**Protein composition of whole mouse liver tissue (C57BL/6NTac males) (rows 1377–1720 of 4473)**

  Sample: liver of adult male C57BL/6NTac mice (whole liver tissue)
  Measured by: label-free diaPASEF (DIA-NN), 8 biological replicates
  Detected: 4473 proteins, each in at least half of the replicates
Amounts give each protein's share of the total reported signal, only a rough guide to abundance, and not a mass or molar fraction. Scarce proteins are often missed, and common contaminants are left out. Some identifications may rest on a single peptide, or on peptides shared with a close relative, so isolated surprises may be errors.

| rank | symbol | protein | abundance (ppm) | found in |
| --- | --- | --- | --- | --- |
| 1377 | Khdrbs1 | KH domain-containing, RNA-binding, signal transduction-associated protein 1 | 92 | 8/8 |
| 1378 | Bnip3 | BCL2/adenovirus E1B 19 kDa protein-interacting protein 3 | 92 | 8/8 |
| 1379 | Znf706 | Zinc finger protein 706 | 92 | 8/8 |
| 1380 | Pml | Protein PML | 92 | 8/8 |
| 1381 | Tjp1 | Tight junction protein 1 | 92 | 8/8 |
| 1382 | Apoo | MICOS complex subunit Mic26 | 92 | 8/8 |
| 1383 | Ubap2 | Ubiquitin-associated protein 2 | 92 | 8/8 |
| 1384 | Anxa7 | Annexin A7 | 92 | 8/8 |
| 1385 | Necap1 | Adaptin ear-binding coat-associated protein 1 | 92 | 8/8 |
| 1386 | Cilp2 | Cartilage intermediate layer protein 2 | 92 | 6/8 |
| 1387 | Sigirr | Single Ig IL-1-related receptor | 91 | 8/8 |
| 1388 | Wipf3 | WAS/WASL-interacting protein family member 3 | 91 | 8/8 |
| 1389 | Atad1 | Outer mitochondrial transmembrane helix translocase | 91 | 8/8 |
| 1390 | Tjp2 | Tight junction protein 2 | 91 | 8/8 |
| 1391 | Paf1 | RNA polymerase II-associated factor 1 homolog | 91 | 8/8 |
| 1392 | Hnrnpu | Heterogeneous nuclear ribonucleoprotein U | 91 | 8/8 |
| 1393 | Rpl27 | Large ribosomal subunit protein eL27 | 91 | 8/8 |
| 1394 | Psmd1 | 26S proteasome non-ATPase regulatory subunit 1 | 91 | 8/8 |
| 1395 | Acox2 | Peroxisomal acyl-coenzyme A oxidase 2 | 91 | 8/8 |
| 1396 | Ncald | Neurocalcin-delta | 91 | 8/8 |
| 1397 | Glyctk | Glycerate kinase | 91 | 8/8 |
| 1398 | Mal2 | Protein MAL2 | 91 | 7/8 |
| 1399 | Metap2 | Methionine aminopeptidase 2 | 91 | 8/8 |
| 1400 | Abhd11 | sn-1-specific diacylglycerol lipase ABHD11 | 90 | 8/8 |
| 1401 | Oxld1 | Oxidoreductase-like domain-containing protein 1 | 90 | 8/8 |
| 1402 | Tspan9 | Tetraspanin-9 | 90 | 8/8 |
| 1403 | Eif3a | Eukaryotic translation initiation factor 3 subunit A | 90 | 8/8 |
| 1404 | Clec4f | C-type lectin domain family 4 member F | 90 | 8/8 |
| 1405 | Eif4a2/Eif4a1 | Eukaryotic initiation factor 4A-II | 90 | 8/8 |
| 1406 | Zbp1 | Z-DNA-binding protein 1 | 90 | 8/8 |
| 1407 | Pdcl3 | Phosducin-like protein 3 | 90 | 8/8 |
| 1408 | Rps19bp1 | Active regulator of SIRT1 | 90 | 8/8 |
| 1409 | Dtnbp1 | Dysbindin | 90 | 8/8 |
| 1410 | Nectin1 | Nectin-1 | 90 | 8/8 |
| 1411 | Timm50 | Mitochondrial import inner membrane translocase subunit TIM50 | 89 | 8/8 |
| 1412 | Ephx1 | Epoxide hydrolase 1 | 89 | 8/8 |
| 1413 | Rab8a/Rab10/Rab8b/… | Ras-related protein Rab-8A | 89 | 7/8 |
| 1414 | Washc1 | WASH complex subunit 1 | 89 | 8/8 |
| 1415 | Gclc | Glutamate--cysteine ligase catalytic subunit | 89 | 8/8 |
| 1416 | Cebpa | CCAAT/enhancer-binding protein alpha | 89 | 8/8 |
| 1417 | Rab1b | Ras-related protein Rab-1B | 89 | 8/8 |
| 1418 | Apoh | Beta-2-glycoprotein 1 | 89 | 8/8 |
| 1419 | Crip1 | Cysteine-rich protein 1 | 89 | 8/8 |
| 1420 | Rpl15 | Large ribosomal subunit protein eL15 | 89 | 7/8 |
| 1421 | Uqcc2 | Ubiquinol-cytochrome c reductase complex assembly factor 2 | 89 | 8/8 |
| 1422 | Insr | Insulin receptor | 89 | 8/8 |
| 1423 | Gstk1 | Glutathione S-transferase kappa 1 | 88 | 8/8 |
| 1424 | Slc29a1 | Equilibrative nucleoside transporter 1 | 88 | 8/8 |
| 1425 | Tmcc1 | Transmembrane and coiled-coil domains protein 1 | 88 | 8/8 |
| 1426 | Rps27l | Small ribosomal subunit protein eS27-like | 88 | 8/8 |
| 1427 | Pls3 | Plastin-3 | 88 | 8/8 |
| 1428 | Itih4 | Inter alpha-trypsin inhibitor, heavy chain 4 | 88 | 8/8 |
| 1429 | Col18a1 | Collagen alpha-1(XVIII) chain | 88 | 8/8 |
| 1430 | Tomm70 | Mitochondrial import receptor subunit TOM70 | 88 | 8/8 |
| 1431 | Slc25a13 | Electrogenic aspartate/glutamate antiporter SLC25A13, mitochondrial | 88 | 8/8 |
| 1432 | Sbno1 | Protein strawberry notch homolog 1 | 88 | 8/8 |
| 1433 | Rpl3 | Large ribosomal subunit protein uL3 | 88 | 8/8 |
| 1434 | Lsr | Lipolysis-stimulated lipoprotein receptor | 88 | 8/8 |
| 1435 | Taco1 | Translational activator of cytochrome c oxidase 1 | 87 | 8/8 |
| 1436 | Enpep | Glutamyl aminopeptidase | 87 | 8/8 |
| 1437 | Aifm1 | Apoptosis-inducing factor 1, mitochondrial | 87 | 8/8 |
| 1438 | Cyp2c50 | Cytochrome P450 2C50 | 87 | 8/8 |
| 1439 | Aldh1b1 | Aldehyde dehydrogenase X, mitochondrial | 87 | 8/8 |
| 1440 | Echdc2 | Enoyl-CoA hydratase domain-containing protein 2, mitochondrial | 87 | 8/8 |
| 1441 | Gcdh | Glutaryl-CoA dehydrogenase, mitochondrial | 87 | 8/8 |
| 1442 | Ugt2a3 | UDP-glucuronosyltransferase 2A3 | 87 | 8/8 |
| 1443 | Rdh7 | Retinol dehydrogenase 7 | 87 | 8/8 |
| 1444 | Znf593 | Zinc finger protein 593 | 87 | 8/8 |
| 1445 | Glod4 | Glyoxalase domain-containing protein 4 | 87 | 8/8 |
| 1446 | Nenf | Neudesin | 87 | 8/8 |
| 1447 | Pdlim5 | PDZ and LIM domain protein 5 | 87 | 8/8 |
| 1448 | Nubp1 | Cytosolic Fe-S cluster assembly factor NUBP1 | 86 | 8/8 |
| 1449 | Ndufb6 | NADH dehydrogenase [ubiquinone] 1 beta subcomplex subunit 6 | 86 | 8/8 |
| 1450 | Mrpl32 | Large ribosomal subunit protein bL32m | 86 | 8/8 |
| 1451 | Stub1 | E3 ubiquitin-protein ligase CHIP | 86 | 8/8 |
| 1452 | Hgd | Homogentisate 1,2-dioxygenase | 86 | 8/8 |
| 1453 | RTRAF | RNA transcription, translation and transport factor protein | 86 | 8/8 |
| 1454 | Ensa | Alpha-endosulfine | 86 | 8/8 |
| 1455 | Rpl27a | Large ribosomal subunit protein uL15 | 86 | 8/8 |
| 1456 | Dnajc1 | DnaJ homolog subfamily C member 1 | 85 | 8/8 |
| 1457 | Gng11 | Guanine nucleotide-binding protein G(I)/G(S)/G(O) subunit gamma-11 | 85 | 8/8 |
| 1458 | Spag7 | Sperm-associated antigen 7 | 85 | 8/8 |
| 1459 | Nars1 | Asparagine--tRNA ligase, cytoplasmic | 85 | 8/8 |
| 1460 | Proser2 | Proline and serine-rich protein 2 | 85 | 8/8 |
| 1461 | Hsd17b10 | 3-hydroxyacyl-CoA dehydrogenase type-2 | 85 | 8/8 |
| 1462 | Taldo1 | Transaldolase | 85 | 8/8 |
| 1463 | Bet1l | BET1-like protein | 85 | 8/8 |
| 1464 | Uri1 | Unconventional prefoldin RPB5 interactor | 85 | 8/8 |
| 1465 | Atp1b3 | Sodium/potassium-transporting ATPase subunit beta-3 | 85 | 8/8 |
| 1466 | Ctnna2 | Catenin alpha-2 | 84 | 8/8 |
| 1467 | Efnb1 | Ephrin-B1 | 84 | 8/8 |
| 1468 | Tsr2 | Pre-rRNA-processing protein TSR2 homolog | 84 | 8/8 |
| 1469 | Nelfe | Negative elongation factor E | 84 | 8/8 |
| 1470 | Gpt | Alanine aminotransferase 1 | 84 | 8/8 |
| 1471 | Usp14 | Ubiquitin carboxyl-terminal hydrolase 14 | 84 | 8/8 |
| 1472 | Pcca | Propionyl-CoA carboxylase alpha chain, mitochondrial | 84 | 8/8 |
| 1473 | Arhgap17 | Rho GTPase-activating protein 17 | 84 | 8/8 |
| 1474 | Vkorc1 | Vitamin K epoxide reductase complex subunit 1 | 84 | 5/8 |
| 1475 | Clic1 | Chloride intracellular channel protein 1 | 84 | 8/8 |
| 1476 | Slc2a2 | Solute carrier family 2, facilitated glucose transporter member 2 | 84 | 8/8 |
| 1477 | Myl9 | Myosin regulatory light polypeptide 9 | 84 | 8/8 |
| 1478 | Ndufa5 | NADH dehydrogenase [ubiquinone] 1 alpha subcomplex subunit 5 | 84 | 8/8 |
| 1479 | Brk1 | Protein BRICK1 | 84 | 8/8 |
| 1480 | Commd6 | COMM domain-containing protein 6 | 84 | 8/8 |
| 1481 | Dnajc12 | DnaJ homolog subfamily C member 12 | 84 | 8/8 |
| 1482 | Rtn3 | Reticulon-3 | 83 | 8/8 |
| 1483 | Prp4k | Serine/threonine-protein kinase PRP4 homolog | 83 | 8/8 |
| 1484 | B1ARW8 | Uncharacterized protein C1orf122 homolog | 83 | 8/8 |
| 1485 | Rbm10 | RNA-binding protein 10 | 83 | 8/8 |
| 1486 | Chil3 | Chitinase-like protein 3 | 83 | 8/8 |
| 1487 | Etfrf1 | Electron transfer flavoprotein regulatory factor 1 | 83 | 8/8 |
| 1488 | Son | Protein SON | 83 | 8/8 |
| 1489 | Bax | Apoptosis regulator BAX | 83 | 8/8 |
| 1490 | Abi1 | Abl interactor 1 | 83 | 8/8 |
| 1491 | Plin2 | Perilipin-2 | 83 | 8/8 |
| 1492 | Cetn2 | Centrin-2 | 83 | 8/8 |
| 1493 | Capzb | F-actin-capping protein subunit beta | 83 | 8/8 |
| 1494 | Akap1 | A-kinase anchor protein 1, mitochondrial | 83 | 8/8 |
| 1495 | Pcbd2 | Pterin-4-alpha-carbinolamine dehydratase 2 | 82 | 8/8 |
| 1496 | Agap1 | Arf-GAP with GTPase, ANK repeat and PH domain-containing protein 1 | 82 | 5/8 |
| 1497 | Septin9 | Septin-9 | 82 | 8/8 |
| 1498 | Cetn3 | Centrin-3 | 82 | 8/8 |
| 1499 | Pdha1 | Pyruvate dehydrogenase E1 component subunit alpha, somatic form, mitochondrial | 82 | 8/8 |
| 1500 | Sds | L-serine dehydratase/L-threonine deaminase | 82 | 8/8 |
| 1501 | Ugt1a1 | UDP-glucuronosyltransferase 1A1 | 82 | 8/8 |
| 1502 | Adgre5 | Adhesion G protein-coupled receptor E5 | 82 | 8/8 |
| 1503 | Slc25a15 | Mitochondrial ornithine transporter 1 | 82 | 8/8 |
| 1504 | Ppp2r1a | Serine/threonine-protein phosphatase 2A 65 kDa regulatory subunit A alpha isoform | 82 | 8/8 |
| 1505 | Isoc2b | Isochorismatase domain-containing protein 2B | 81 | 8/8 |
| 1506 | Cpox | Oxygen-dependent coproporphyrinogen-III oxidase, mitochondrial | 81 | 8/8 |
| 1507 | Nit2 | Omega-amidase NIT2 | 81 | 8/8 |
| 1508 | Hsd3b5 | NADPH-dependent 3-keto-steroid reductase Hsd3b5 | 81 | 8/8 |
| 1509 | Dnajb2 | DnaJ homolog subfamily B member 2 | 81 | 8/8 |
| 1510 | Rps6 | Small ribosomal subunit protein eS6 | 81 | 8/8 |
| 1511 | Aass | Alpha-aminoadipic semialdehyde synthase, mitochondrial | 81 | 8/8 |
| 1512 | Arpin | Arpin | 81 | 8/8 |
| 1513 | Larp1 | La-related protein 1 | 81 | 8/8 |
| 1514 | Adck2 | Uncharacterized aarF domain-containing protein kinase 2 | 81 | 8/8 |
| 1515 | Bloc1s4 | Biogenesis of lysosome-related organelles complex 1 subunit 4 | 81 | 8/8 |
| 1516 | Stau1 | Double-stranded RNA-binding protein Staufen homolog 1 | 81 | 8/8 |
| 1517 | Pxn | Paxillin | 81 | 8/8 |
| 1518 | Dpp7 | Dipeptidyl peptidase 2 | 80 | 8/8 |
| 1519 | Chtop | Chromatin target of PRMT1 protein | 80 | 8/8 |
| 1520 | Rps16 | Small ribosomal subunit protein uS9 | 80 | 8/8 |
| 1521 | Myh10/Myh9 | Myosin-10 | 80 | 8/8 |
| 1522 | Chdh | Choline dehydrogenase, mitochondrial | 80 | 8/8 |
| 1523 | Gchfr | GTP cyclohydrolase 1 feedback regulatory protein | 80 | 8/8 |
| 1524 | Eif5b | Eukaryotic translation initiation factor 5B | 80 | 8/8 |
| 1525 | Galk1 | Galactokinase | 80 | 8/8 |
| 1526 | Aadat | Kynurenine/alpha-aminoadipate aminotransferase, mitochondrial | 80 | 8/8 |
| 1527 | Rac1 | Ras-related C3 botulinum toxin substrate 1 | 80 | 8/8 |
| 1528 | Sec62 | Translocation protein SEC62 | 80 | 8/8 |
| 1529 | Ptbp1 | Polypyrimidine tract-binding protein 1 | 79 | 8/8 |
| 1530 | Crk | Adapter molecule crk | 79 | 8/8 |
| 1531 | Zmat2 | Zinc finger matrin-type protein 2 | 79 | 8/8 |
| 1532 | Smarca2 | SWI/SNF-related matrix-associated actin-dependent regulator of chromatin subfamily A member 2 | 79 | 8/8 |
| 1533 | Vma21 | Vacuolar ATPase assembly integral membrane protein Vma21 | 79 | 8/8 |
| 1534 | S100a10 | Protein S100-A10 | 79 | 8/8 |
| 1535 | Mid1ip1 | Mid1-interacting protein 1 | 79 | 8/8 |
| 1536 | Arf5 | ADP-ribosylation factor 5 | 79 | 8/8 |
| 1537 | Mttp | Microsomal triglyceride transfer protein large subunit | 79 | 8/8 |
| 1538 | Sec14l4 | SEC14-like protein 4 | 79 | 8/8 |
| 1539 | Ggt5 | Glutathione hydrolase 5 proenzyme | 79 | 8/8 |
| 1540 | Arpc3 | Actin-related protein 2/3 complex subunit 3 | 79 | 8/8 |
| 1541 | Mpst | 3-mercaptopyruvate sulfurtransferase | 79 | 8/8 |
| 1542 | Thy1 | Thy-1 membrane glycoprotein | 78 | 8/8 |
| 1543 | Wipf2 | WAS/WASL-interacting protein family member 2 | 78 | 8/8 |
| 1544 | Tsc22d3 | TSC22 domain family protein 3 | 78 | 8/8 |
| 1545 | Rnf213 | E3 ubiquitin-protein ligase RNF213 | 78 | 8/8 |
| 1546 | Mindy1 | Ubiquitin carboxyl-terminal hydrolase MINDY-1 | 78 | 8/8 |
| 1547 | Stx6 | Syntaxin-6 | 78 | 8/8 |
| 1548 | Poldip3 | Polymerase delta-interacting protein 3 | 77 | 8/8 |
| 1549 | Tmbim6 | Bax inhibitor 1 | 77 | 8/8 |
| 1550 | Upb1 | Beta-ureidopropionase | 77 | 8/8 |
| 1551 | Bloc1s5 | Biogenesis of lysosome-related organelles complex 1 subunit 5 | 77 | 8/8 |
| 1552 | Myg1 | MYG1 exonuclease | 77 | 8/8 |
| 1553 | Khdrbs3 | KH domain-containing, RNA-binding, signal transduction-associated protein 3 | 77 | 8/8 |
| 1554 | Snrnp27 | U4/U6.U5 small nuclear ribonucleoprotein 27 kDa protein | 77 | 8/8 |
| 1555 | Enpp3 | Ectonucleotide pyrophosphatase/phosphodiesterase family member 3 | 77 | 8/8 |
| 1556 | Tacc1 | Transforming acidic coiled-coil-containing protein 1 | 77 | 8/8 |
| 1557 | Dnajc8 | DnaJ homolog subfamily C member 8 | 77 | 8/8 |
| 1558 | Nup85 | Nuclear pore complex protein Nup85 | 77 | 7/8 |
| 1559 | Rpn1 | Dolichyl-diphosphooligosaccharide--protein glycosyltransferase subunit 1 | 77 | 8/8 |
| 1560 | Sephs2 | Selenide, water dikinase 2 | 77 | 8/8 |
| 1561 | Ubac1 | Ubiquitin-associated domain-containing protein 1 | 77 | 8/8 |
| 1562 | Rpl7a | Large ribosomal subunit protein eL8 | 77 | 8/8 |
| 1563 | Hax1 | HCLS1-associated protein X-1 | 77 | 8/8 |
| 1564 | Abcd3 | ATP-binding cassette sub-family D member 3 | 77 | 8/8 |
| 1565 | Hprt1 | Hypoxanthine-guanine phosphoribosyltransferase | 76 | 8/8 |
| 1566 | Hnrnpc | Heterogeneous nuclear ribonucleoproteins C1/C2 | 76 | 8/8 |
| 1567 | Akr1d1 | Aldo-keto reductase family 1 member D1 | 76 | 8/8 |
| 1568 | Aldoa | Fructose-bisphosphate aldolase A | 76 | 8/8 |
| 1569 | Kcmf1 | E3 ubiquitin-protein ligase KCMF1 | 76 | 8/8 |
| 1570 | Cdc42 | Cell division control protein 42 homolog | 76 | 8/8 |
| 1571 | Smndc1 | Survival of motor neuron-related-splicing factor 30 | 76 | 8/8 |
| 1572 | Mtarc2 | Mitochondrial amidoxime reducing component 2 | 76 | 8/8 |
| 1573 | Rbm4/Rbm4b | RNA-binding protein 4 | 76 | 8/8 |
| 1574 | Aftph | Aftiphilin | 76 | 8/8 |
| 1575 | Msrb2 | Methionine-R-sulfoxide reductase B2, mitochondrial | 76 | 8/8 |
| 1576 | Gng10 | Guanine nucleotide-binding protein G(I)/G(S)/G(O) subunit gamma-10 | 76 | 8/8 |
| 1577 | Acsf2 | Medium-chain acyl-CoA ligase ACSF2, mitochondrial | 76 | 8/8 |
| 1578 | Nampt | Nicotinamide phosphoribosyltransferase | 75 | 8/8 |
| 1579 | Lgals9 | Galectin-9 | 75 | 8/8 |
| 1580 | Acat2 | Acetyl-CoA acetyltransferase, cytosolic | 75 | 8/8 |
| 1581 | Trafd1 | TRAF-type zinc finger domain-containing protein 1 | 75 | 8/8 |
| 1582 | Nedd8 | Ubiquitin-like protein NEDD8 | 75 | 8/8 |
| 1583 | Sgpl1 | Sphingosine-1-phosphate lyase 1 | 75 | 8/8 |
| 1584 | Cryz | Quinone oxidoreductase | 75 | 8/8 |
| 1585 | Cdc34 | Ubiquitin-conjugating enzyme E2 R1 | 75 | 8/8 |
| 1586 | Ddx39b | Spliceosome RNA helicase Ddx39b | 75 | 8/8 |
| 1587 | Ces2c | Acylcarnitine hydrolase | 75 | 8/8 |
| 1588 | C4bpa | C4b-binding protein | 75 | 8/8 |
| 1589 | Snx9 | Sorting nexin-9 | 74 | 8/8 |
| 1590 | Pir | Pirin | 74 | 8/8 |
| 1591 | Mtarc1 | Mitochondrial amidoxime-reducing component 1 | 74 | 8/8 |
| 1592 | Lemd2 | LEM domain-containing protein 2 | 74 | 8/8 |
| 1593 | Gne | Bifunctional UDP-N-acetylglucosamine 2-epimerase/N-acetylmannosamine kinase | 74 | 7/8 |
| 1594 | Taf13 | Transcription initiation factor TFIID subunit 13 | 74 | 8/8 |
| 1595 | Rcn3 | Reticulocalbin-3 | 74 | 8/8 |
| 1596 | Bckdha | 2-oxoisovalerate dehydrogenase subunit alpha, mitochondrial | 74 | 8/8 |
| 1597 | Ddx3y/Ddx3x | ATP-dependent RNA helicase DDX3Y | 74 | 8/8 |
| 1598 | Ogdh | 2-oxoglutarate dehydrogenase complex component E1 | 74 | 8/8 |
| 1599 | Reps1 | RalBP1-associated Eps domain-containing protein 1 | 74 | 8/8 |
| 1600 | Sorbs1 | Sorbin and SH3 domain-containing protein 1 | 74 | 8/8 |
| 1601 | Rps13 | Small ribosomal subunit protein uS15 | 74 | 8/8 |
| 1602 | Ebna1bp2 | Probable rRNA-processing protein EBP2 | 74 | 8/8 |
| 1603 | Etnppl | Ethanolamine-phosphate phospho-lyase | 74 | 8/8 |
| 1604 | Psme3ip1 | PSME3-interacting protein | 74 | 8/8 |
| 1605 | Ccdc86 | Coiled-coil domain-containing protein 86 | 74 | 8/8 |
| 1606 | Stab2 | Stabilin-2 | 74 | 8/8 |
| 1607 | Serpina1e | Alpha-1-antitrypsin 1-5 | 74 | 8/8 |
| 1608 | Ngrn | Neugrin | 74 | 8/8 |
| 1609 | Pnpla8 | Calcium-independent phospholipase A2-gamma | 74 | 8/8 |
| 1610 | Lamc1 | Laminin subunit gamma-1 | 74 | 8/8 |
| 1611 | Dnaja1 | DnaJ homolog subfamily A member 1 | 73 | 8/8 |
| 1612 | Aif1 | Allograft inflammatory factor 1 | 73 | 8/8 |
| 1613 | Tra2b | Transformer-2 protein homolog beta | 73 | 8/8 |
| 1614 | Cept1 | Choline/ethanolaminephosphotransferase 1 | 73 | 8/8 |
| 1615 | Macrod1 | ADP-ribose glycohydrolase MACROD1 | 73 | 8/8 |
| 1616 | Bcam | Basal cell adhesion molecule | 73 | 8/8 |
| 1617 | Lgalsl | Galectin-related protein | 73 | 8/8 |
| 1618 | Cstb | Cystatin-B | 73 | 8/8 |
| 1619 | Med9 | Mediator of RNA polymerase II transcription subunit 9 | 73 | 8/8 |
| 1620 | Rpl23 | Large ribosomal subunit protein uL14 | 73 | 8/8 |
| 1621 | Golga3 | Golgin subfamily A member 3 | 72 | 8/8 |
| 1622 | Ggh | Gamma-glutamyl hydrolase | 72 | 8/8 |
| 1623 | Mrtfb | Myocardin-related transcription factor B | 72 | 8/8 |
| 1624 | Rpl18 | Large ribosomal subunit protein eL18 | 72 | 8/8 |
| 1625 | Eif6 | Eukaryotic translation initiation factor 6 | 72 | 8/8 |
| 1626 | Ugdh | UDP-glucose 6-dehydrogenase | 72 | 8/8 |
| 1627 | Zbtb7a | Zinc finger and BTB domain-containing protein 7A | 72 | 8/8 |
| 1628 | Lsm7 | U6 snRNA-associated Sm-like protein LSm7 | 72 | 8/8 |
| 1629 | Wdr33 | pre-mRNA 3' end processing protein WDR33 | 72 | 8/8 |
| 1630 | Dnajb11 | DnaJ homolog subfamily B member 11 | 72 | 8/8 |
| 1631 | Ramac | RNA guanine-N7 methyltransferase activating subunit | 72 | 8/8 |
| 1632 | Q3TQI7 | Splicing factor C9orf78 homolog | 72 | 8/8 |
| 1633 | Polr2d | DNA-directed RNA polymerase II subunit RPB4 | 72 | 8/8 |
| 1634 | Sucla2 | Succinate--CoA ligase [ADP-forming] subunit beta, mitochondrial | 71 | 8/8 |
| 1635 | Ddost | Dolichyl-diphosphooligosaccharide--protein glycosyltransferase 48 kDa subunit | 71 | 8/8 |
| 1636 | Pam16 | Mitochondrial import inner membrane translocase subunit TIM16 | 71 | 8/8 |
| 1637 | Wbp11 | WW domain-binding protein 11 | 71 | 8/8 |
| 1638 | Cct8 | T-complex protein 1 subunit theta | 71 | 8/8 |
| 1639 | Rwdd4 | RWD domain-containing protein 4 | 71 | 8/8 |
| 1640 | A1cf | APOBEC1 complementation factor | 71 | 8/8 |
| 1641 | Gucy2c | Guanylyl cyclase C | 71 | 8/8 |
| 1642 | Fkbp15 | FK506-binding protein 15 | 71 | 8/8 |
| 1643 | Lias | Lipoyl synthase, mitochondrial | 70 | 8/8 |
| 1644 | Ssbp1 | Single-stranded DNA-binding protein, mitochondrial | 70 | 8/8 |
| 1645 | Amdhd1 | Probable imidazolonepropionase | 70 | 8/8 |
| 1646 | Vwa8 | von Willebrand factor A domain-containing protein 8 | 70 | 8/8 |
| 1647 | Nit1 | Deaminated glutathione amidase | 70 | 8/8 |
| 1648 | Ubfd1 | Ubiquitin domain-containing protein UBFD1 | 70 | 8/8 |
| 1649 | Dusp3 | Dual specificity protein phosphatase 3 | 70 | 8/8 |
| 1650 | Krt7 | Keratin, type II cytoskeletal 7 | 70 | 8/8 |
| 1651 | Nagpa | N-acetylglucosamine-1-phosphodiester alpha-N-acetylglucosaminidase | 70 | 8/8 |
| 1652 | Vma22 | Vacuolar ATPase assembly protein VMA22 | 70 | 8/8 |
| 1653 | Kank3 | KN motif and ankyrin repeat domain-containing protein 3 | 70 | 8/8 |
| 1654 | Ptprq | Phosphatidylinositol phosphatase PTPRQ | 70 | 8/8 |
| 1655 | Qprt | Nicotinate-nucleotide pyrophosphorylase [carboxylating] | 70 | 8/8 |
| 1656 | Lbh | Protein LBH | 70 | 8/8 |
| 1657 | Pa2g4 | Proliferation-associated protein 2G4 | 70 | 8/8 |
| 1658 | Creg1 | Protein CREG1 | 70 | 8/8 |
| 1659 | Tlr3 | Toll-like receptor 3 | 69 | 8/8 |
| 1660 | Mapt | Microtubule-associated protein tau | 69 | 8/8 |
| 1661 | Ppt1 | Palmitoyl-protein thioesterase 1 | 69 | 8/8 |
| 1662 | Acsm5 | Acyl-coenzyme A synthetase ACSM5, mitochondrial | 69 | 8/8 |
| 1663 | Aplp2 | Amyloid beta precursor like protein 2 | 69 | 8/8 |
| 1664 | Bag6 | Large proline-rich protein BAG6 | 69 | 8/8 |
| 1665 | Sub1 | Activated RNA polymerase II transcriptional coactivator p15 | 69 | 8/8 |
| 1666 | Slc3a2 | Amino acid transporter heavy chain SLC3A2 | 69 | 8/8 |
| 1667 | Znf207 | BUB3-interacting and GLEBS motif-containing protein ZNF207 | 69 | 8/8 |
| 1668 | Nsdhl | Sterol-4-alpha-carboxylate 3-dehydrogenase, decarboxylating | 69 | 7/8 |
| 1669 | Ppie | Peptidyl-prolyl cis-trans isomerase E | 69 | 8/8 |
| 1670 | Fam3c | Protein FAM3C | 69 | 8/8 |
| 1671 | Eif3k | Eukaryotic translation initiation factor 3 subunit K | 69 | 8/8 |
| 1672 | Dpf2 | Zinc finger protein ubi-d4 | 69 | 8/8 |
| 1673 | Pcyox1 | Prenylcysteine oxidase 1 | 68 | 8/8 |
| 1674 | Psme3 | Proteasome activator complex subunit 3 | 68 | 8/8 |
| 1675 | Ube2v2 | Ubiquitin-conjugating enzyme E2 variant 2 | 68 | 8/8 |
| 1676 | Guk1 | Guanylate kinase | 68 | 8/8 |
| 1677 | Rps7 | Small ribosomal subunit protein eS7 | 68 | 8/8 |
| 1678 | Hdgfl3 | Hepatoma-derived growth factor-related protein 3 | 68 | 8/8 |
| 1679 | Tox4 | TOX high mobility group box family member 4 | 68 | 8/8 |
| 1680 | Slc27a5 | Long-chain fatty acid transport protein 5 | 68 | 8/8 |
| 1681 | Arsa | Arylsulfatase A | 68 | 8/8 |
| 1682 | Q9D7E4 | UPF0449 protein C19orf25 homolog | 68 | 8/8 |
| 1683 | Dlgap4 | Disks large-associated protein 4 | 68 | 8/8 |
| 1684 | Synpo | Synaptopodin | 68 | 8/8 |
| 1685 | Otub1 | Ubiquitin thioesterase OTUB1 | 68 | 8/8 |
| 1686 | Limd1 | LIM domain-containing protein 1 | 68 | 8/8 |
| 1687 | Pm20d1 | N-fatty-acyl-amino acid synthase/hydrolase PM20D1 | 68 | 8/8 |
| 1688 | Sar1a/Sar1b | Small COPII coat GTPase SAR1A | 67 | 8/8 |
| 1689 | Zfand2b | AN1-type zinc finger protein 2B | 67 | 8/8 |
| 1690 | Susd2 | Sushi domain-containing protein 2 | 67 | 8/8 |
| 1691 | Lsm3 | U6 snRNA-associated Sm-like protein LSm3 | 67 | 8/8 |
| 1692 | Cdc26 | Anaphase-promoting complex subunit CDC26 | 67 | 8/8 |
| 1693 | Baat | Bile acid-CoA:amino acid N-acyltransferase | 67 | 8/8 |
| 1694 | Rpn2 | Dolichyl-diphosphooligosaccharide--protein glycosyltransferase subunit 2 | 67 | 8/8 |
| 1695 | Ccdc6 | Coiled-coil domain-containing protein 6 | 67 | 8/8 |
| 1696 | Gid8 | Glucose-induced degradation protein 8 homolog | 67 | 8/8 |
| 1697 | Cbx5 | Chromobox protein homolog 5 | 67 | 8/8 |
| 1698 | Dhdh | Trans-1,2-dihydrobenzene-1,2-diol dehydrogenase | 67 | 8/8 |
| 1699 | Stk24 | Serine/threonine-protein kinase 24 | 67 | 8/8 |
| 1700 | Sult1d1 | Sulfotransferase 1 family member D1 | 67 | 8/8 |
| 1701 | Cd99l2 | CD99 antigen-like protein 2 | 67 | 8/8 |
| 1702 | Cyp2c23 | Cytochrome P450 2C44 | 66 | 8/8 |
| 1703 | Usp5 | Ubiquitin carboxyl-terminal hydrolase 5 | 66 | 8/8 |
| 1704 | Rpl6 | Large ribosomal subunit protein eL6 | 66 | 8/8 |
| 1705 | Vwa5a | von Willebrand factor A domain-containing protein 5A | 66 | 8/8 |
| 1706 | Napa | Alpha-soluble NSF attachment protein | 66 | 8/8 |
| 1707 | Hspa4 | Heat shock 70 kDa protein 4 | 66 | 8/8 |
| 1708 | Pdcd6ip | Programmed cell death 6-interacting protein | 66 | 8/8 |
| 1709 | Slc27a2 | Long-chain fatty acid transport protein 2 | 66 | 8/8 |
| 1710 | Dnm1l | Dynamin-1-like protein | 66 | 8/8 |
| 1711 | Larp4b | La-related protein 4B | 66 | 8/8 |
| 1712 | Airim | AFG2-interacting ribosome maturation factor | 66 | 8/8 |
| 1713 | Ube2k | Ubiquitin-conjugating enzyme E2 K | 66 | 8/8 |
| 1714 | Arhgdib | Rho GDP-dissociation inhibitor 2 | 66 | 8/8 |
| 1715 | Sdc1 | Syndecan-1 | 65 | 8/8 |
| 1716 | Nat8f2 | N-acetyltransferase family 8 member 2 | 65 | 7/8 |
| 1717 | Rab1a | Ras-related protein Rab-1A | 65 | 8/8 |
| 1718 | Uba1 | Ubiquitin-like modifier-activating enzyme 1 | 65 | 8/8 |
| 1719 | Oxsr1 | Serine/threonine-protein kinase OSR1 | 65 | 8/8 |
| 1720 | Lrrc47 | Leucine-rich repeat-containing protein 47 | 65 | 8/8 |